SM 18:0;O2/18:0

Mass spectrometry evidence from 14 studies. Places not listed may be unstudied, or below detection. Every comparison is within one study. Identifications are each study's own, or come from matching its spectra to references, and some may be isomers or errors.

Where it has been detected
- blood plasma (Homo sapiens): 3 studies
- dried blood spots (Homo sapiens): 1 study
- blood serum (Homo sapiens): 1 study
- liver (Homo sapiens): 1 study
- urine (Homo sapiens): 1 study
- esophagus (Homo sapiens): 1 study
- Jurkat cells (Homo sapiens): 1 study
- activated T cell blasts (Homo sapiens): 1 study
- brain (Mesocricetus auratus): 1 study
- RAW264.7 cells (Mus musculus): 1 study
- blood serum (Mus musculus): 1 study
- cortical neurons (Mus musculus): 1 study
- lung (Mus musculus): 1 study
- lung (Mus musculus with Mycobacterium tuberculosis): 1 study
- inguinal adipose tissue (Mus musculus): 1 study
- perigonadal adipose tissue (Mus musculus): 1 study

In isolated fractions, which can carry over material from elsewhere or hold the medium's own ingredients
- corpus luteum, lipid droplets (Bos taurus): 1 study
- RAW264.7 cells, dense microsomes (Mus musculus): 1 study
- RAW264.7 cells, mitochondria (Mus musculus): 1 study
- RAW264.7 cells, plasma membrane (Mus musculus): 1 study
- heart, mitochondria (Mus musculus): 1 study

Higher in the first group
- high-fat diet vs chow diet, both with plain water [serum of adult male C57BL/6 mice]: 1.6x (n=11)

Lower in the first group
- cirrhosis vs normal liver histology [blood plasma from adult patients undergoing surgery]: 1.7x (n=20)
- esophageal adenocarcinoma vs healthy normal esophagus [esophageal biopsy tissue from patients]: 2.6x (n=10)